## Surface-shaved proteins of host-adapted versus initial Staphylococcus aureus isolates from chronic bovine mastitis

Two isolates of one Staphylococcus aureus clone were taken from the same cow with chronic, subclinical mastitis: the initial isolate and a host-adapted isolate recovered three months later that carries an rsbU mutation and lacks activity of the stress sigma factor SigB. Both were grown in iron-depleted RPMI under oxygen limitation to early stationary phase, and surface-exposed proteins were released by trypsin shaving of intact cells and measured by label-free LC-MS/MS.

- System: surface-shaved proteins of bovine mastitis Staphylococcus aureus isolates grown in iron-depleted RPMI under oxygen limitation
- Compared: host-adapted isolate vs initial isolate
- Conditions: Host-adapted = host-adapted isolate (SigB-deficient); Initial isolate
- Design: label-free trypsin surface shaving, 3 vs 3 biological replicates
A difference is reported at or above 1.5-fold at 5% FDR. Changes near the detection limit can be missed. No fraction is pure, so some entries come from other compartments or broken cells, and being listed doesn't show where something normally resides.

Of 508 proteins compared, none was higher and 3 lower in “Host-adapted” than in “Initial isolate”.

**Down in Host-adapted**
Id	Accession	Protein name	Fold change	Consistent replicates
asp23	Q2YYG3	Alkaline shock protein 23	12-fold	3/3
SAB0772	Q2YWN8	UPF0337 protein SAB0772	6.2-fold	3/3
EJE57358.1	EJE57358.1	hypothetical protein Newbould305_0930	5.4-fold	3/3

Very few proteins differ. Those that fall in the host-adapted isolate include alkaline shock protein 23, a classic SigB-dependent membrane-associated protein, and the lipoprotein Newbould305_0930, also reported to depend on SigB, which fits loss of SigB activity. The two isolates are natural variants rather than an engineered pair, so other genetic differences besides the rsbU mutation cannot be ruled out.